Title: Homo sapiens Cyclic AMP-dependent transcription factor ATF-7 (ATF7)

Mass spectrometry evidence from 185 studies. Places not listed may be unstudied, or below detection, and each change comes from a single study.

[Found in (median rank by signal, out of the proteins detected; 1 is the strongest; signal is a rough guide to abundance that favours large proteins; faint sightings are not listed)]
- IMR-90 cells: #1700 of 8500 (1 study)
- Merkel cell carcinoma xenograft tumor (Homo sapiens with Mus musculus): #2400 of 11000 (1 study)
- A549-ACE2 cells (Homo sapiens with Severe acute respiratory syndrome coronavirus 2): #1700 of 4800 (1 study)
- embryoid bodies: #2600 of 7200 (1 study)
- AsPC-1 cells: #2700 of 6700 (1 study)
- N/TERT-1 keratinocytes: #2800 of 6900 (1 study)
- foreskin fibroblasts: #3000 of 7200 (1 study)
- SEM cells: #3300 of 8100 (1 study)
- T-ALL cells: #3200 of 7500 (1 study)
- Ewing sarcoma xenograft tumors (Homo sapiens with Mus musculus): #2800 of 5600 (1 study)
- A549 cells: #3400 of 7900 (7 studies, 1100 to 6400)
- HMy2.C1R cells: #3500 of 7700 (1 study)
- OV231 cells: #3400 of 7200 (1 study)
- KYSE-270 cells: #3700 of 8300 (1 study)
- 2-cell embryo: #3200 of 6100 (1 study)
- K029A cells: #3200 of 6300 (1 study)
- PANC-1 cells: #3700 of 7800 (3 studies, 3000 to 4900)
- THP-1 cells: #3500 of 7100 (1 study)
- K562 cells: #3500 of 7200 (8 studies, middle half 3300 to 4300)
- PeTa cells: #2500 of 3700 (1 study)
- A549 cells (Homo sapiens with Simian adenovirus Y25 with Severe acute respiratory syndrome coronavirus 2): #3400 of 6400 (1 study)
- Ishikawa cells: #3500 of 6800 (1 study)
- cancer cell lines: #3600 of 7300 (1 study)
- SW620 cells: #3800 of 7900 (1 study)
- D283 Med cells: #4200 of 9600 (1 study)
- CD4+ T cells: #3800 of 7700 (1 study)
- valve interstitial cells: #3800 of 7600 (1 study)
- 22Rv1 cells: #3300 of 5400 (2 studies, 3200 to 3300)
- HEK293T cells (Homo sapiens with Severe acute respiratory syndrome coronavirus 2): #3200 of 5200 (1 study)
- germinal vesicle oocytes: #3500 of 6000 (1 study)
- HUVEC-CS cells: #3500 of 5900 (1 study)
- LNCaP AI cells: #3700 of 6700 (1 study)
- prostate cancer cells: #4500 of 9600 (1 study)
- CD34+ hematopoietic stem/progenitor cells: #3800 of 7000 (1 study)
- LM2 cells: #3900 of 7100 (1 study)
- HMC3 cells: #4200 of 8100 (2 studies, 3800 to 4600)
- TEX cells: #3900 of 6800 (1 study)
- SK-N-BE(2) cells: #3900 of 6800 (2 studies, 3200 to 4700)
- mesenchymal stem cells: #4000 of 6900 (2 studies, 3500 to 4500)
- Jurkat cells: #4300 of 7500 (7 studies, 2600 to 5400)
- gastric cancer cell lines: #4300 of 7500 (1 study)
- RKO cells: #4200 of 7000 (1 study)
- HEK293T cells: #4300 of 7300 (11 studies, middle half 3200 to 5400)
- peripheral blood leukemia cells: #3800 of 5800 (1 study)
- EA.hy926 cells: #4500 of 7900 (2 studies, 3200 to 5800)
- SW1990 cells: #4200 of 7000 (1 study)
- U937 cells: #4300 of 7300 (1 study)
- SUM159PT cells: #4300 of 7200 (1 study)
- AMO-1 cells: #3700 of 5300 (1 study)
- testis: #3900 of 5700 (1 study)
- T-REx-293 cells: #4900 of 8900 (1 study)
- A-498 cells: #4400 of 7400 (1 study)
- trophectoderm-like cells: #4800 of 8600 (1 study)
- SW480 cells: #4700 of 8200 (2 studies, 4300 to 5200)
- embryonic stem cells: #4400 of 6900 (1 study)
- LPS141 cells: #4800 of 8200 (1 study)
- breast: #4100 of 5900 (1 study)
- HCT116 cells: #4600 of 7500 (6 studies, 3900 to 6800)
- A375 cells: #4800 of 8100 (3 studies, 4000 to 4900)
- mobilized peripheral blood CD34+ cells: #4900 of 8300 (1 study)
- AML cells: #4100 of 6000 (1 study)
- leukemic stem/progenitor cells: #4800 of 7800 (1 study)
- KBM-7 cells: #4700 of 7500 (1 study)
- OV81.2 cells: #4600 of 7200 (1 study)
- HepG2 cells: #4400 of 6600 (2 studies, 3300 to 5500)
- lentoid bodies: #5100 of 8700 (1 study)
- OVCAR-3 cells: #4700 of 7300 (1 study)
- osteosarcoma cells: #4600 of 7100 (1 study)
- HEK293 Flp-In cells: #5000 of 8400 (1 study)
- bone marrow mesenchymal stem cells: #4600 of 7100 (1 study)
- MDA-MB-231 cells: #4800 of 7700 (3 studies, 3400 to 5000)
- Ewing sarcoma cells: #4700 of 7300 (1 study)
- Ramos cells: #4500 of 6600 (1 study)
- KM12 cells: #4500 of 6700 (1 study)
- osteoblasts: #4700 of 7100 (1 study)
- NCI-H2030 cells: #5000 of 7900 (1 study)
- DLD-1 cells: #5400 of 9300 (2 studies, 5000 to 5700)
- iPSC-derived cardiomyocytes: #5900 of 11000 (1 study)
- 1321N1 cells: #5800 of 11000 (1 study)
- HEK293 cells: #4800 of 7100 (11 studies, middle half 4300 to 5300)
- VCaP cells: #4800 of 7100 (1 study)
- HAP1 cells: #4800 of 7100 (3 studies, 4000 to 6500)
- OPM-2 cells: #5100 of 8100 (1 study)
- U2OS cells: #5100 of 8000 (1 study)
- NALM-6 cells: #5200 of 8100 (1 study)
- Flp-In T-REx 293 cells: #5200 of 8300 (1 study)
- synovial membrane: #4800 of 7000 (1 study)
- HUVEC: #5300 of 8500 (1 study)
- ARPE-19 cells: #5300 of 8300 (1 study)
- THP-1 macrophages: #4900 of 7100 (1 study)
- kidney tubular epithelial cells: #5600 of 9200 (1 study)
- WM239A cells: #5000 of 7200 (1 study)
- aortic endothelial cells: #5500 of 8600 (1 study)
- SK-MEL-2 cells: #5300 of 8000 (1 study)
- colon organoids: #5200 of 7500 (1 study)
- HT-1080 cells: #5500 of 8500 (2 studies, 5500 to 5600)
- LP-1 cells: #5400 of 8100 (1 study)
- Huh7 cells: #6000 of 9800 (3 studies, 4900 to 6700)
- MCF7 cells: #5400 of 7800 (3 studies, 4500 to 5600)
- SH-SY5Y cells: #5700 of 8700 (1 study)
- Mast97 cells: #5700 of 8700 (1 study)
- MD55A3 cells: #5300 of 7700 (1 study)
- SU.86.86 cells: #5500 of 7900 (1 study)
- HT-29 cells: #5900 of 9100 (3 studies, 4000 to 6600)
- brain endothelial cells: #5700 of 8500 (1 study)
- LS180 cells: #6600 of 11000 (1 study)
- KCNR cells: #6000 of 8700 (1 study)
- liver endothelial cells: #5900 of 8400 (1 study)
- JJN-3 cells: #5900 of 8400 (1 study)
- lymphoma cell lines: #6400 of 9100 (1 study)
- MDA-MB-468 cells: #7000 of 11000 (1 study)
- SK-MEL-28 cells: #7200 of 11000 (1 study)

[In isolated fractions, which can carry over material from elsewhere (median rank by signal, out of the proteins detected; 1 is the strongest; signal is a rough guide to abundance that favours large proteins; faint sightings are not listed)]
- HEK293F cells, nucleus: #530 of 5100 (1 study)

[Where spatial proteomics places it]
- nucleus, including speckles: HCC827 cells, NCI-H322 cells
- nucleus: NCI-H2009 cells, HEK293 cells

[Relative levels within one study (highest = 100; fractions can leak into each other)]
- bone cancer cell lines 100, haematopoietic and lymphoid cancer cell lines 76, prostate cancer cell lines 68, upper aerodigestive tract cancer cell lines 59, down to thyroid cancer cells 21
- HCC1937 cells 100, BT-549 cells 100, MDA-MB-453 cells 75, SUM185PE cells 74, down to HCC2157 cells 49
- KYSE-270 cells 100, SU.86.86 cells 23, COR-L24 cells 10, TT cells 4
- AsPC-1 cells 100, PANC-1 cells 71, SW1990 cells 34, HPAC cells 26, down to MIA PaCa-2 cells 6
- fractions of neural stem cells: nucleus 100, whole 25, cytosol 11

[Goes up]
- gemcitabine plus JNK-IN-8 vs gemcitabine alone — human A375 melanoma cells — 2.2× (n=3)
- EBV infection (2 days) vs uninfected — primary B cells isolated from human peripheral blood and cultured — 1.5× (n=3)
- EBV infection (4 days) vs uninfected — primary B cells isolated from human peripheral blood and cultured — 1.5× (n=3)
- HBO1 overexpression vs empty vector — human HEK293T cells — quantified only in HBO1 overexpression (n=3)
- chronic heat stress 39 °C for 1 day vs 37 °C, wild type — human HEK293T cells — 2.1× (n=3)
- chronic heat stress 39 °C for 1 day vs 37 °C, Hsp90α knockout — human HEK293T cells — 2× (n=3)
- MG132 (from 2 h after infection) vs no MG132, in vaccinia virus infection at 12 h — human HFFF-TERT fibroblasts — 1.3× (n=3)
- day 8 vs day 0 of neuronal differentiation — H9 human embryonic stem cells differentiating into induced neurons by NGN2 induction — 1.3× (n=2)
- passage 0 vs day 17 of differentiation — human induced pluripotent stem cells differentiated into keratinocytes in culture — 3× (n=5)
- day 7 of differentiation vs day 0 iPSCs — human Ff-I01 iPSCs differentiated into hepatocyte-like cells in 2D culture — 1.4× (n=3)
- activation for 6 h vs unstimulated — human Jurkat T cells — 5.6× (n=3)
- activation for 18 h vs unstimulated — human Jurkat T cells — 3.2× (n=3)
- cisplatin-resistant vs cisplatin-sensitive — human MDA-MB-231 triple-negative breast cancer cells — 1.6× (n=3)
- sotorasib (3 days) vs DMSO — human pancreatic ductal adenocarcinoma cells — 1.5× (n=3)
- SW620 vs SW480 cells — human SW620 colorectal adenocarcinoma cells vs human SW480 colorectal adenocarcinoma cells — 1.4× (n=3)
- tRNALeu(TAA) transfection vs no tRNA, both with 100 nM camptothecin — human TOV-112D ovarian cancer cells treated with transfection reagent — 1.7× (n=3)
- TBXT-inhibiting DARPin D4 vs control DARPin E3_5, both with non-targeting sgRNA — human UM-Chor1 chordoma cells expressing Cas9 — 1.9× (n=3)

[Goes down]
- PeS-9 (4 µM, 48 h) vs DMSO vehicle — human 22Rv1 prostate cancer cells — 2× (n=3)
- 22Rv1 prostate cancer cells vs benign RWPE-1 cells, both in MEM — human 22Rv1 prostate cancer cells vs human RWPE-1 benign prostate epithelial cells — 1.5× (n=3)
- gemcitabine (20 nM, 24 h) vs untreated — human A375 melanoma cells — 1.9× (n=3)
- CR-1-31-B (10 nM, 36 h) vs DMSO — human A375 melanoma cells — 2.3× (n=4)
- bleomycin (60 ug/mL, 72 h) vs DMSO control — human A549 lung adenocarcinoma cells — 1.7× (n=5)
- A. baumannii outer membrane vesicles (100 μg/ml, 3 h) vs PBS — human A549 lung epithelial cells — 2.4× (n=5)
- doxycycline-induced EWSR1-FLI1 knockdown vs untreated — human A673 Ewing sarcoma cells with doxycycline-inducible EWSR1-FLI1 shRNA — 1.5× (n=3)
- triciribine (6 h) vs DMSO (6 h) — human ALL-SIL T-cell acute lymphoblastic leukemia cells — 1.4× (n=4)
- osteogenic induction for 14 days vs growth medium (day 0), mock control cells — human ASC/TERT1 adipose-derived mesenchymal stem cells carrying an empty vector — 1.6× (n=3)
- differentiated cells vs stem cells — differentiated epithelial cells of human colon organoids grown in vitro vs stem cells of human colon organoids grown in vitro — 1.7× (n=3)
- doxycycline-induced EWSR1-FLI1 knockdown vs untreated — human EW-7 Ewing sarcoma cells with doxycycline-inducible EWSR1-FLI1 shRNA — 2× (n=3)
- doxycycline induction of GFP-TDP-43 wild type vs uninduced — human HEK-293 cells with a doxycycline-inducible GFP-TDP-43 wild type transgene — 2.1× (n=4)
- hypoxia (1% O2, 1 week) vs normoxia (21% O2) — human HEK293 wild-type cells — 1.6× (n=3)
- abasic-modified miR-34a vs negative control siRNA — human HEK293T cells — 1.4× (n=5)
- narciclasine (24 h) vs DMSO — human HMC3 microglial cells — 2.5× (n=3)
- Inflachromene (5 days) vs untreated — proliferative early-passage human IMR90 lung fibroblasts — 1.7× (n=3)
- day 7 of neuronal induction vs undifferentiated iPSCs — human iPSC-derived cells carrying doxycycline-inducible NGN2, cultured feeder-free — quantified only in iPSC (n=3)
- day 14 of neuronal induction vs undifferentiated iPSCs — human iPSC-derived cells carrying doxycycline-inducible NGN2, cultured feeder-free — quantified only in iPSC (n=3)
- day 17 of differentiation vs day 0 — human induced pluripotent stem cells differentiated into keratinocytes in culture — 1.6× (n=5)
- chronic BRAF-inhibitor resistant vs parental, both DMSO-treated — human K029A melanoma cells — 1.6× (n=3)
- pitavastatin (24 h) vs DMSO, in LacZ-expressing cells — chronically BRAF-inhibitor adapted human K029A melanoma cells — 1.5× (n=3)
- compound T (48 h) vs DMSO — human LNCaP cells — 2.1× (n=3)
- tamoxifen-resistant (TAMR) cells with 4-hydroxytamoxifen vs parental cells in normal medium — human MCF7 breast cancer cells — 1.6× (n=3)
- palbociclib (7 days) vs DMSO, in serum-containing medium — human MDA-MB-231 breast cancer cells — 1.9× (n=2)
- palbociclib (7 days) vs DMSO, serum-free medium for the last 24 h — human MDA-MB-231 breast cancer cells — 1.6× (n=3)
- WEHI-092 (6 h) vs DMSO — human MDA-MB-231 breast cancer cells — 1.5× (n=5)
- doxycycline-induced EWSR1-FLI1 knockdown vs untreated — human MHH-ES-1 Ewing sarcoma cells with doxycycline-inducible EWSR1-FLI1 shRNA — 2.4× (n=3)
- E14 (1 µM, 18 h) vs DMSO — human MM.1S multiple myeloma cells — 2.8× (n=4)
- wheldone (1 µM, 24 h) vs DMSO — human OV231 ovarian cancer cells — 1.9× (n=3)
- wheldone (1 µM, 24 h) vs DMSO — human OV81.2 ovarian cancer cells — 1.7× (n=3)
- wheldone (1 µM, 24 h) vs DMSO — human OVCAR3 ovarian cancer cells — 1.5× (n=3)
- PRLX-93936 (500 nM, 10 h) vs DMSO — human PANC-1 pancreatic cancer cells — 1.6× (n=3)
- sotorasib plus JWJ-01-306 vs sotorasib alone (3 days) — human pancreatic ductal adenocarcinoma cells — 1.6× (n=3)
- JWJ-01-306 (5 days) vs DMSO — human pancreatic ductal adenocarcinoma cells — 1.8× (n=3)
- day 59 duct-like organoids vs day 13 pancreatic progenitors — pancreatic cells differentiated in vitro from human embryonic stem cell line HUES8 — 1.3× (n=3)
- day 8 vs day 0 of neuronal induction, 2D culture — human ReNcell neural stem cells differentiated into neurons — 1.3× (n=2)
- day 18 vs day 0 of neuronal induction, 2D culture — human ReNcell neural stem cells differentiated into neurons — 1.5× (n=2)
- day 8 vs day 0 of neuronal induction, 3D culture — human ReNcell neural stem cells differentiated into neurons — 1.8× (n=2)
- day 18 vs day 0 of neuronal induction, 3D culture — human ReNcell neural stem cells differentiated into neurons — 2× (n=2)
- 10 µM TBBPA vs DMSO (8 days) — in vitro differentiated human SGBS adipocytes — 1.8× (n=4)
- 10 µM TCBPA vs DMSO (8 days) — in vitro differentiated human SGBS adipocytes — 1.9× (n=4)
- Semliki Forest virus infection vs mock — human THP-1 cells — 2.2× (n=4)
- MVA infection (4 h) vs mock-infected (4 h) — PMA-differentiated human THP-1 macrophages — 1.4× (n=2)
- MVA infection (12 h) vs mock-infected (12 h) — PMA-differentiated human THP-1 macrophages — 1.7× (n=2)
- MVA infection with cytosine arabinoside (12 h) vs mock-infected (12 h) — PMA-differentiated human THP-1 macrophages — 1.6× (n=2)
- heat-inactivated MVA (12 h) vs mock-infected (12 h) — PMA-differentiated human THP-1 macrophages — 1.4× (n=2)
- PMA-differentiated M0 macrophages vs undifferentiated THP-1 monocytes — PMA-differentiated human THP-1 macrophages vs human THP-1 cells — 1.8× (n=3)

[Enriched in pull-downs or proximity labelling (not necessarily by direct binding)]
- modified AMANZI A RNA pull-down vs sense control RNA pull-down — RNA pull-downs from nuclear extract of human cultured cells — 3.1× (n=3)
- unmodified AMANZI A RNA pull-down vs sense control RNA pull-down — RNA pull-downs from nuclear extract of human cultured cells — 2.1× (n=3)
- AMANZI G RNA pull-down vs sense control RNA pull-down — RNA pull-downs from nuclear extract of human cultured cells — 3× (n=3)
- FOXA1-BioID vs GFP-BioID — streptavidin pull-downs of BioID fusions from human LNCaP cells — 4× (n=3)
- CXXC1 pull-down vs IgG control — anti-IgG, anti-CXXC1 and anti-SETD1 immunoprecipitations from human multiple myeloma cells — quantified only in CXXC1 IP (n=4)
- C/EBPα p42-BirA vs BirA alone — neutravidin pull-downs of biotinylated proteins from human NB4 cells expressing BirA ligase — 12× (n=8)
- C/EBPα p30-BirA vs BirA alone — neutravidin pull-downs of biotinylated proteins from human NB4 cells expressing BirA ligase — 9.3× (n=4)
- JUN IP in DMSO-treated cells vs JUN IP in JUN-knockout cells — anti-JUN immunoprecipitates from nuclear extracts of human SAOS-2 cells — 8.5× (n=4)
- FLAG-HA-IRF2BP2 pull-down vs FLAG-HA-GFP pull-down — anti-FLAG pull-downs from human THP-1 cells expressing FLAG-HA-tagged proteins — quantified only in IRF2BP2 bait (n=4)

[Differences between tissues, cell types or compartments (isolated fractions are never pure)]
- nucleus vs cytoplasm in mock-infected cells — Homo sapiens cultured cells — 32× higher (n=4)
- nuclear fraction vs cytoplasmic fraction — Homo sapiens HEK293F cells — quantified only in nucleus input (n=4)
- nucleus vs whole cell input — human neural stem cells — 4.1× higher (n=4)
- nucleus vs cytosol — human neural stem cells — 9.1× higher (n=4)

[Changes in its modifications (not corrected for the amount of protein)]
- S100 phosphorylation (P17544): DYRK1A(WT)-SFB overexpression vs parental — human RPE-1 retinal pigment epithelial cells — 1.4× higher (n=4)
- S100 phosphorylation (P17544): kinase-dead DYRK1A(K188R)-SFB vs wild-type DYRK1A-SFB overexpression — human RPE-1 retinal pigment epithelial cells — 1.4× lower (n=4)
- S171 phosphorylation (P17544): 10% serum (10 min) vs untreated — human cardiac myocytes (HCM) in culture — 1.5× higher (n=4)
- S171 phosphorylation (P17544): 10% serum (10 min) vs untreated — human DLD-1 cells — 2× higher (n=4)
- S188 phosphorylation (P17544): 10% serum (10 min) vs untreated — human HaCaT cells — 16× higher (n=4)
- S358 and/or S359 phosphorylation (P17544): vvDD-IL2 vaccinia virus infection vs mock — human PANC-1 pancreatic carcinoma cells — 2.4× higher (n=4)
- S413 phosphorylation (P17544): 30 min anti-IgM stimulation vs unstimulated, both with DMSO solvent — human BL-2 Burkitt lymphoma cells — 1.4× higher (n=2)
- S423 phosphorylation (P17544): Salmonella infection (30 min) vs uninfected — human HCT116 cells — 1.9× higher (n=3)
- S423 phosphorylation (P17544): SCF (30 min) vs untreated — human skin-derived mast cells cultured from skin — 2× lower (n=3)
- S423 phosphorylation (P17544): SCF (30 min) vs untreated — human skin-derived mast cells cultured from foreskin tissue — 2× lower (n=3)
- S423 phosphorylation (P17544): LB-100 (4 µM, 12 h) vs untreated — human SW-480 colorectal adenocarcinoma cells — 1.6× lower (n=4)
- S44 phosphorylation (P17544): 30 min anti-IgM stimulation vs unstimulated, both with DMSO solvent — human BL-2 Burkitt lymphoma cells — 1.5× lower (n=2)
- S44 phosphorylation (P17544): 10% serum (10 min) vs untreated — human BT-474 cells — 6.7× lower (n=4)
- S44 phosphorylation (P17544): 10% serum (10 min) vs untreated — human HepG2 cells — 2× lower (n=4)
- S44 phosphorylation (P17544): doxycycline-induced KRAS G12D vs vehicle — human iPSC-derived alveolar epithelial type 2 cells carrying doxycycline-inducible KRAS G12D — 1.5× lower (n=4)
- S97 phosphorylation (P17544): Salmonella infection (30 min) vs uninfected — human HCT116 cells — 2.1× higher (n=3)
- S97 phosphorylation (P17544): vvDD-IL2 vaccinia virus infection vs mock — human PANC-1 pancreatic carcinoma cells — 1.7× higher (n=4)
- S97 phosphorylation (P17544): kinase-dead DYRK1A(K188R)-SFB vs wild-type DYRK1A-SFB overexpression — human RPE-1 retinal pigment epithelial cells — 1.3× lower (n=4)
- T101 phosphorylation (P17544): 10% serum (10 min) vs untreated — human BT-474 cells — 2.1× higher (n=4)
- T101 phosphorylation (P17544): 10% serum (10 min) vs untreated — human cardiac myocytes (HCM) in culture — 2× higher (n=4)
- T101 phosphorylation (P17544): 10% serum (10 min) vs untreated — human DLD-1 cells — 1.5× higher (n=4)
- T101 phosphorylation (P17544): vvDD-IL2 vaccinia virus infection vs mock — human PANC-1 pancreatic carcinoma cells — 1.5× higher (n=4)
- T204 phosphorylation (P17544): additional 10% serum (10 min) vs untreated — human SU-DHL-4 cells — 37× lower (n=4)
- T326 phosphorylation (P17544): 30 min anti-IgM stimulation vs unstimulated, both with DMSO solvent — human BL-2 Burkitt lymphoma cells — 4.4× higher (n=2)
- T326 phosphorylation (P17544): bFGF (50 ng/ml, 5 min) vs PBS, both with DMSO pretreatment — human D425 medulloblastoma cells — 2.9× higher (n=3)
- T326 phosphorylation (P17544): Prostetin (250 nM, 1 h) vs DMSO, both stimulated with bFGF — human D425 medulloblastoma cells — 1.7× higher (n=3)
- T326 phosphorylation (P17544): 10% serum (10 min) vs untreated — human HaCaT cells — 18× higher (n=4)
- T326 phosphorylation (P17544): 10% serum (10 min) vs untreated — human MIA PaCa-2 cells — 4.4× higher (n=4)
- T326 phosphorylation (P17544): vvDD-IL2 vaccinia virus infection vs mock — human PANC-1 pancreatic carcinoma cells — 3.1× higher (n=4)
- T326 phosphorylation (P17544): additional 10% serum (10 min) vs untreated — human SU-DHL-4 cells — 5.2× higher (n=4)
- T475 phosphorylation (P17544): 10% serum (10 min) vs untreated — human BT-474 cells — 3.3× higher (n=4)
- T51 phosphorylation (P17544): ionizing irradiation vs not irradiated, RICTOR knockdown — human ACHN kidney cancer cells with RICTOR shRNA — 9× lower (n=4)
- T51 phosphorylation (P17544): 30 min anti-IgM stimulation vs unstimulated, both with DMSO solvent — human BL-2 Burkitt lymphoma cells — 3.4× higher (n=2)
- T51 phosphorylation (P17544): 10% serum (10 min) vs untreated — human cardiac myocytes (HCM) in culture — 13× higher (n=4)
- T51 phosphorylation (P17544): vvDD-IL2 vaccinia virus infection vs mock — human PANC-1 pancreatic carcinoma cells — 1.7× higher (n=4)
- T51 and/or T53 phosphorylation (P17544): Salmonella infection (30 min) vs uninfected — human HCT116 cells — 1.9× higher (n=3)
- T53 phosphorylation (P17544): 30 min anti-IgM stimulation vs unstimulated, both with DMSO solvent — human BL-2 Burkitt lymphoma cells — 2.1× higher (n=2)
- T53 phosphorylation (P17544): 10% serum (10 min) vs untreated — human cardiac myocytes (HCM) in culture — 2.9× higher (n=4)
- T53 phosphorylation (P17544): VEGFA (5 min) vs untreated — human coronary artery endothelial cells in culture — 2.8× higher (n=4)
- T53 phosphorylation (P17544): VEGFA (15 min) vs untreated — human coronary artery endothelial cells in culture — 3.5× higher (n=4)
- T53 phosphorylation (P17544): 10% serum (10 min) vs untreated — human DLD-1 cells — 3.1× higher (n=4)
- T53 phosphorylation (P17544): 10% serum (10 min) vs untreated — human HaCaT cells — 3.3× higher (n=4)
- T53 phosphorylation (P17544): vvDD-IL2 vaccinia virus infection vs mock — human PANC-1 pancreatic carcinoma cells — 1.4× higher (n=4)
- T53 phosphorylation (P17544): thapsigargin (1 h) vs DMSO control — human U2OS cells — 2.8× higher (n=4)
- Y162 phosphorylation (P17544): 10% serum (10 min) vs untreated — human DLD-1 cells — 1.8× higher (n=4)